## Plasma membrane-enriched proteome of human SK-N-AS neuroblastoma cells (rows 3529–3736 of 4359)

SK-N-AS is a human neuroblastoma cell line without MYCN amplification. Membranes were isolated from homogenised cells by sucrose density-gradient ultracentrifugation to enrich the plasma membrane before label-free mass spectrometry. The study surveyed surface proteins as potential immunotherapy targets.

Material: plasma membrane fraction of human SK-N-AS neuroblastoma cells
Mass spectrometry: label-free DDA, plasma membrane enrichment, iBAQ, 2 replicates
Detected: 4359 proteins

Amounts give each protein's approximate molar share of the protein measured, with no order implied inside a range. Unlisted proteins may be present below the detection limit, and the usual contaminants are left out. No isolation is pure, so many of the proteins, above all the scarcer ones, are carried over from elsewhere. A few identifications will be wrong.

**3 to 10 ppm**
AP2-associated protein kinase 1 (AAK1): known location: cell membrane and membrane; Alanine--tRNA ligase, mitochondrial (AARS2): known location: mitochondrion; Monoacylglycerol lipase ABHD6 (ABHD6): known location: late endosome membrane and lysosome; Acyl-CoA-binding domain-containing protein 5 (ACBD5): known location: peroxisome; Anillin (ANLN): known location: nucleus and cytoplasm; DCC-interacting protein 13-alpha (APPL1): known location: early endosome membrane and nucleus; Rho GTPase-activating protein 17 (ARHGAP17): known location: membrane and cytoplasm; Armadillo repeat-containing protein 8 (ARMC8): known location: nucleus and cytoplasm; Activating signal cointegrator 1 complex subunit 3 (ASCC3): known location: nucleus and cytoplasm; Cyclic AMP-dependent transcription factor ATF-6 alpha (ATF6): known location: endoplasmic reticulum and Golgi; BAR/IMD domain-containing adapter protein 2 (BAIAP2): known location: cytoplasm and membrane; Protein BUD31 homolog (BUD31): known location: nucleus; Phospholipid transfer protein C2CD2L (C2CD2L): known location: endoplasmic reticulum and cell membrane; Calcium homeostasis modulator protein 2 (CALHM2): known location: cell membrane.
Calcium/calmodulin-dependent protein kinase type II subunit beta (CAMK2B): known location: cytoplasm and cytoskeleton; Cystathionine beta-synthase (CBS): known location: cytoplasm and nucleus; Coiled-coil domain-containing protein 93 (CCDC93): known location: early endosome; Cyclin-dependent kinase 11A (CDK11A/CDK11B): known location: cytoplasm and nucleus; Centrosomal protein of 290 kDa (CEP290): known location: cytoplasm and cytoskeleton; Ceramide synthase 4 (CERS4): known location: endoplasmic reticulum; Cholinephosphotransferase 1 (CHPT1): known location: Golgi; Chondroitin sulfate synthase 1 (CHSY1): known location: Golgi and secreted; Collagen alpha-2(IV) chain (COL4A2): known location: secreted and extracellular space; Cleavage and polyadenylation specificity factor subunit 2 (CPSF2): known location: nucleus; Cleavage stimulation factor subunit 3 (CSTF3): known location: nucleus; RNA polymerase-associated protein CTR9 homolog (CTR9): known location: nucleus; Pro-cathepsin H (CTSH): known location: lysosome; Cullin-2 (CUL2): known location: nucleus.
L-xylulose reductase (DCXR): known location: membrane; Disco-interacting protein 2 homolog B (DIP2B): known location: cell projection and dendrite; Exosome complex exonuclease RRP44 (DIS3): known location: cytoplasm and nucleus; Disks large-associated protein 4 (DLGAP4): known location: membrane; Dystrophin (DMD): known location: cell membrane and sarcolemma; Dedicator of cytokinesis protein 5 (DOCK5): known location: cytoplasm and cell membrane; Protein DPCD (DPCD); Dr1-associated corepressor (DRAP1): known location: nucleus; Cell adhesion molecule DSCAML1 (DSCAML1): known location: cell membrane and synapse; Desmoplakin (DSP): known location: cell junction and desmosome; Dystrobrevin beta (DTNB): known location: cytoplasm and postsynaptic density; Delta(3,5)-Delta(2,4)-dienoyl-CoA isomerase, mitochondrial (ECH1): known location: mitochondrion and peroxisome; Proteasome adapter and scaffold protein ECM29 (ECPAS): known location: endoplasmic reticulum and endosome; Zinc phosphodiesterase ELAC protein 2 (ELAC2): known location: mitochondrion and nucleus.
Engulfment and cell motility protein 2 (ELMO2): known location: cytoplasm and cytosol; Elongin-A (ELOA): known location: nucleus; ER membrane protein complex subunit 10 (EMC10): known location: endoplasmic reticulum and secreted; Ectonucleoside triphosphate diphosphohydrolase 4 (ENTPD4): known location: cytoplasmic vesicle and autophagosome membrane; Ephrin type-B receptor 6 (EPHB6): known location: membrane and secreted; Exocyst complex component 8 (EXOC8): known location: cytoplasm and perinuclear region; Protein phosphatase EYA3 (EYA3): known location: cytoplasm and nucleus; FAST kinase domain-containing protein 2, mitochondrial (FASTKD2): known location: mitochondrion; F-box/LRR-repeat protein 20 (FBXL20): known location: cytoplasm; Guanylate-binding protein 2 (GBP2/GBP1): known location: cytoplasmic vesicle membrane and Golgi; Ribosome-releasing factor 2, mitochondrial (GFM2): known location: mitochondrion; Glutamine--fructose-6-phosphate aminotransferase [isomerizing] 1 (GFPT1); Glycerol-3-phosphate acyltransferase 1, mitochondrial (GPAM): known location: mitochondrion; Glypican-3 (GPC3): known location: cell membrane.
General transcription factor IIE subunit 1 (GTF2E1): known location: nucleus; General transcription factor 3C polypeptide 3 (GTF3C3): known location: nucleus; General transcription factor 3C polypeptide 5 (GTF3C5): known location: nucleus; Huntingtin-interacting protein 1-related protein (HIP1R): known location: cytoplasm and perinuclear region; Protein HTATIP2 (HTATIP2): known location: cytoplasm; Scaffold protein ILK (ILK): known location: cell junction and focal adhesion; Integrator complex subunit 1 (INTS1): known location: nucleus; Integrator complex subunit 12 (INTS12): known location: nucleus; Junctional cadherin 5-associated protein (JCAD): known location: cell junction and adherens junction; Chromosome-associated kinesin KIF4A (KIF4A/KIF4B): known location: nucleus and cytoplasm; Kinesin-like protein KIFC1 (KIFC1): known location: nucleus and cytoplasm; LanC-like protein 2 (LANCL2): known location: nucleus and cytoplasm; Leucine-rich glioma-inactivated protein 1 (LGI1): known location: secreted and synapse; DNA ligase 3 (LIG3): known location: mitochondrion and nucleus.
LIM and calponin homology domains-containing protein 1 (LIMCH1): known location: cytoplasm and cytoskeleton; Lipase maturation factor 2 (LMF2): known location: endoplasmic reticulum; Serine/threonine-protein kinase LMTK2 (LMTK2): known location: membrane; Lon protease homolog 2, peroxisomal (LONP2): known location: peroxisome; Lipoma-preferred partner (LPP): known location: nucleus and cytoplasm; Leucine-rich repeat and fibronectin type III domain-containing protein 1 (LRFN1): known location: membrane and synapse; Leucine-rich repeat flightless-interacting protein 2 (LRRFIP2); E3 ubiquitin-protein ligase listerin (LTN1): known location: cytoplasm and cytosol; Leucine-zipper-like transcriptional regulator 1 (LZTR1): known location: endomembrane system and recycling endosome; Alpha-mannosidase 2x (MAN2A2): known location: Golgi; Mitogen-activated protein kinase kinase kinase kinase 4 (MAP4K4): known location: cytoplasm; NAD-dependent malic enzyme, mitochondrial (ME2): known location: mitochondrion; eEF1A lysine and N-terminal methyltransferase (METTL13): known location: cytoplasm and nucleus; Major facilitator superfamily domain-containing protein 9 (MFSD9): known location: membrane.
Mitochondrial intermediate peptidase (MIPEP): known location: mitochondrion; Vacuolar fusion protein MON1 homolog B (MON1B); DNA mismatch repair protein Msh6 (MSH6): known location: nucleus and chromosome; Transcription termination factor 3, mitochondrial (MTERF3): known location: mitochondrion; Multivesicular body subunit 12B (MVB12B): known location: endosome and late endosome membrane; Unconventional myosin-Vb (MYO5B): known location: cytoplasm; N-acyl-phosphatidylethanolamine-hydrolyzing phospholipase D (NAPEPLD): known location: Golgi and early endosome membrane; Nicotinate phosphoribosyltransferase (NAPRT): known location: cytoplasm and cytosol; Negative elongation factor A (NELFA): known location: nucleus; Ribosome quality control complex subunit NEMF (NEMF): known location: cytoplasm and cytosol; Deaminated glutathione amidase (NIT1): known location: mitochondrion and cytoplasm; Nitric oxide-associated protein 1 (NOA1): known location: mitochondrion; U8 snoRNA-decapping enzyme (NUDT16): known location: nucleus and nucleoplasm; Nuclear pore complex protein Nup107 (NUP107): known location: nucleus and nuclear pore complex.
Nuclear pore complex protein Nup88 (NUP88): known location: nucleus and nuclear pore complex; Nuclear pore complex protein Nup98-Nup96 (NUP98): known location: nucleus and nuclear pore complex; Inactive ubiquitin thioesterase OTULINL (OTULINL): known location: cytoplasm and endoplasmic reticulum; Succinyl-CoA:3-ketoacid coenzyme A transferase 1, mitochondrial (OXCT1): known location: mitochondrion; Polyadenylate-binding protein 4 (PABPC4): known location: cytoplasm; Serine/threonine-protein kinase PAK 4 (PAK4): known location: cytoplasm; Phosphoenolpyruvate carboxykinase [GTP], mitochondrial (PCK2): known location: mitochondrion; Choline-phosphate cytidylyltransferase A (PCYT1A): known location: cytoplasm and cytosol; PDZ and LIM domain protein 4 (PDLIM4): known location: cytoplasm and cytoskeleton; PDZ domain-containing protein 8 (PDZD8): known location: endoplasmic reticulum; Xaa-Pro dipeptidase (PEPD); Peroxisomal membrane protein PEX13 (PEX13): known location: peroxisome; Pleckstrin homology-like domain family A member 1 (PHLDA1): known location: cytoplasm and cytoplasmic vesicle; Phytanoyl-CoA hydroxylase-interacting protein-like (PHYHIPL).
Piezo-type mechanosensitive ion channel component 1 (PIEZO1): known location: endoplasmic reticulum and cell membrane; N-acetylglucosaminyl-phosphatidylinositol de-N-acetylase (PIGL): known location: endoplasmic reticulum; Phosphatidylinositol 3-kinase catalytic subunit type 3 (PIK3C3): known location: midbody and late endosome; PIN2/TERF1-interacting telomerase inhibitor 1 (PINX1): known location: nucleus and nucleolus; Phosphatidylserine decarboxylase proenzyme, mitochondrial (PISD): known location: mitochondrion and cytoplasm; Presequence protease, mitochondrial (PITRM1): known location: mitochondrion; Plexin-B1 (PLXNB1): known location: cell membrane and secreted; Polymerase delta-interacting protein 2 (POLDIP2): known location: mitochondrion and nucleus; DNA-directed RNA polymerase II subunit RPB3 (POLR2C): known location: nucleus; Pancreatic progenitor cell differentiation and proliferation factor (PPDPF); Protein phosphatase 1F (PPM1F); Serine/threonine-protein phosphatase 2A 65 kDa regulatory subunit A beta isoform (PPP2R1B); Serine/threonine-protein phosphatase 4 catalytic subunit (PPP4C): known location: cytoplasm and nucleus; Serine/threonine-protein phosphatase 4 regulatory subunit 3B (PPP4R3B): known location: cytoplasm and cytoskeleton.
Serine/threonine-protein phosphatase 5 (PPP5C): known location: nucleus and cytoplasm; Serine/threonine-protein phosphatase 6 regulatory subunit 2 (PPP6R2): known location: cytoplasm; Protein kinase C delta type (PRKCD): known location: cytoplasm and perinuclear region; Testisin (PRSS21): known location: cell membrane; Exopolyphosphatase PRUNE1 (PRUNE1): known location: cytoplasm and nucleus; Proteasome assembly chaperone 1 (PSMG1): known location: cytoplasm and endoplasmic reticulum; Polypyrimidine tract-binding protein 3 (PTBP3); Receptor-type tyrosine-protein phosphatase C (PTPRC): known location: cell membrane and membrane raft; Ras-related protein Rab-15 (RAB15): known location: cell membrane; Ras-related protein Rab-33A (RAB33A): known location: cell membrane; Ras-related protein Rab-6B (RAB6B): known location: Golgi and endoplasmic reticulum; Double-strand-break repair protein rad21 homolog (RAD21): known location: nucleus and chromosome; RNA-binding protein Raly (RALY): known location: nucleus; Probable arginine--tRNA ligase, mitochondrial (RARS2): known location: mitochondrion.
Deoxynucleoside triphosphate triphosphohydrolase SAMHD1 (SAMHD1): known location: nucleus and chromosome; Protein transport protein Sec31A (SEC31A): known location: cytoplasm and cytoplasmic vesicle; SH3KBP1-binding protein 1 (SHKBP1): known location: lysosome; Superkiller complex protein 3 (SKIC3): known location: cytoplasm and nucleus; Solute carrier family 25 member 35 (SLC25A35): known location: mitochondrion; Sodium/hydrogen exchanger 9B2 (SLC9B2): known location: cell membrane and mitochondrion; Mothers against decapentaplegic homolog 1 (SMAD1): known location: cytoplasm and nucleus; Structural maintenance of chromosomes flexible hinge domain-containing protein 1 (SMCHD1): known location: chromosome; Sphingomyelin phosphodiesterase (SMPD1): known location: lysosome and lipid droplet; Sorting nexin-4 (SNX4): known location: early endosome membrane; Mitochondrial inner membrane m-AAA protease component paraplegin (SPG7): known location: mitochondrion; Serine/arginine repetitive matrix protein 2 (SRRM2): known location: nucleus; Serine/threonine-protein kinase 3 (STK3): known location: cytoplasm and nucleus; Succinate--CoA ligase [GDP-forming] subunit beta, mitochondrial (SUCLG2): known location: mitochondrion.
TBC1 domain family member 4 (TBC1D4): known location: cytoplasm; Tubulin-specific chaperone E (TBCE): known location: cytoplasm and cytoskeleton; Serine/threonine-protein kinase TBK1 (TBK1): known location: cytoplasm; Dimethyladenosine transferase 1, mitochondrial (TFB1M): known location: mitochondrion; Mitochondrial import inner membrane translocase subunit Tim8 B (TIMM8B): known location: mitochondrion; Translation machinery-associated protein 16 (TMA16): known location: nucleus; Transmembrane and coiled-coil domain-containing protein 3 (TMCO3): known location: membrane; Transmembrane protein 39B (TMEM39B): known location: endoplasmic reticulum; Meckelin (TMEM67): known location: cell membrane and endoplasmic reticulum; Target of Myb1 membrane trafficking protein (TOM1): known location: cytoplasm and endosome membrane; DNA topoisomerase 2-beta (TOP2B): known location: nucleus and nucleolus; TP53-binding protein 1 (TP53BP1): known location: nucleus and chromosome; Tumor protein p63-regulated gene 1-like protein (TPRG1L): known location: cytoplasmic vesicle and secretory vesicle; tRNA (guanine(26)-N(2))-dimethyltransferase (TRMT1): known location: mitochondrion and nucleus.
Gamma-tubulin complex component 4 (TUBGCP4): known location: cytoplasm and cytoskeleton; Twinkle mtDNA helicase (TWNK): known location: mitochondrion; Ubiquitin-like modifier-activating enzyme 5 (UBA5): known location: cytoplasm and nucleus; Ubiquitin conjugation factor E4 A (UBE4A): known location: cytoplasm; Unhealthy ribosome biogenesis protein 2 homolog (URB2): known location: nucleus and nucleolus; USP6 N-terminal-like protein (USP6NL): known location: Golgi and cytoplasmic vesicle; Vasodilator-stimulated phosphoprotein (VASP): known location: cytoplasm and cytoskeleton; Vam6/Vps39-like protein (VPS39): known location: cytoplasm and lysosome; Serine/threonine-protein kinase VRK2 (VRK2): known location: cytoplasm and endoplasmic reticulum; Tryptophan--tRNA ligase, cytoplasmic (WARS1): known location: cytoplasm; WD repeat-containing protein 36 (WDR36): known location: nucleus and nucleolus; WD repeat-containing protein 48 (WDR48): known location: nucleus and cytoplasm; Xaa-Pro aminopeptidase 1 (XPNPEP1): known location: cytoplasm and cytosol; Exportin-7 (XPO7): known location: cytoplasm and nucleus.
Zinc finger CCCH domain-containing protein 4 (ZC3H4): known location: chromosome; Palmitoyltransferase ZDHHC21 (ZDHHC21): known location: Golgi and cell membrane; DBIRD complex subunit ZNF326 (ZNF326): known location: nucleus.

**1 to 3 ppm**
GTP:AMP phosphotransferase AK3, mitochondrial (AK3): known location: mitochondrion; Acylamino-acid-releasing enzyme (APEH): known location: cytoplasm; Tyrosine-protein kinase BAZ1B (BAZ1B): known location: nucleus; Serine/threonine-protein kinase MRCK alpha (CDC42BPA): known location: cytoplasm and cell projection; EF-hand calcium-binding domain-containing protein 4B (CRACR2A): known location: cytoplasm and cytoskeleton; C-terminal-binding protein 2 (CTBP2): known location: nucleus and synapse; Death-inducer obliterator 1 (DIDO1): known location: cytoplasm and nucleus; EGF domain-specific O-linked N-acetylglucosamine transferase (EOGT): known location: endoplasmic reticulum; FLYWCH family member 2 (FLYWCH2); Corrinoid adenosyltransferase MMAB (MMAB): known location: mitochondrion; Protocadherin-7 (PCDH7): known location: cell membrane; Suppressor of SWI4 1 homolog (PPAN): known location: nucleus and nucleolus; Serine/threonine-protein phosphatase 1 regulatory subunit 10 (PPP1R10): known location: nucleus and chromosome; Tyrosine-protein phosphatase non-receptor type 23 (PTPN23): known location: nucleus and cytoplasm; Rab GTPase-activating protein 1 (RABGAP1): known location: cytoplasm and cytosol; Beta-1,3-N-acetylglucosaminyltransferase radical fringe (RFNG): known location: Golgi; Protein SON (SON): known location: nucleus; Synaptotagmin-like protein 4 (SYTL4): known location: membrane and cell membrane; THO complex subunit 2 (THOC2): known location: nucleus and cytoplasm; U3 small nucleolar RNA-associated protein 4 homolog (UTP4): known location: nucleus and nucleolus; WW domain-binding protein 11 (WBP11): known location: nucleus and cytoplasm; WD repeat-containing protein 11 (WDR11): known location: cytoplasm and cytoskeleton; E3 ubiquitin-protein ligase ZNF598 (ZNF598): known location: cytoplasm and cytosol.